Drosophila melanogaster Acp26Aa Accessory gland-specific peptide 26Aa

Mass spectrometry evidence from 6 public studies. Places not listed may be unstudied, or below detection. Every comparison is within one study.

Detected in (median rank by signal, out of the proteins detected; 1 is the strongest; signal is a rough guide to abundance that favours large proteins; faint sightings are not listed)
male accessory gland [no. 11 of 1500 (1 study)]
female reproductive tract [no. 21 of 1700 (1 study)]
whole body [no. 75 of 4300 (2 studies, 65 to 85)]
testis [no. 1600 of 5700 (1 study)]
head [no. 2800 of 5300 (1 study)]

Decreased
dissected guts of adult male Drosophila melanogaster | P. entomophila infection (16 h) vs uninfected | 6-fold (n=5)